**Prrg4 Transmembrane gamma-carboxyglutamic acid protein 4 in Mus musculus**

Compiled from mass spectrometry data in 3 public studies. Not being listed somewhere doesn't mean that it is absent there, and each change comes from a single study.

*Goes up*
• Lrrc58 siRNA A vs scramble siRNA [primary hepatocytes isolated from mouse liver, cultured]: 1.4x (n=5)
• Lrrc58 siRNA B vs scramble siRNA [primary hepatocytes isolated from mouse liver, cultured]: 1.3x (n=5)

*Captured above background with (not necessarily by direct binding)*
• Nedd4-2-GFP pull-down vs GFP alone, both treated with MG132 and chloroquine for 4 h [anti-GFP pull-downs from mouse mCCD cortical collecting duct cells]: quantified only in Nedd4-2-GFP (n=3)

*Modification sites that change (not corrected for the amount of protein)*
• Y161 phosphotyrosine (Q8BGN6): Fgfr2 lacking exon 18 vs full-length Fgfr2 [mouse NMuMG mammary epithelial cells stably expressing the indicated construct]: 2.1x higher (n=3)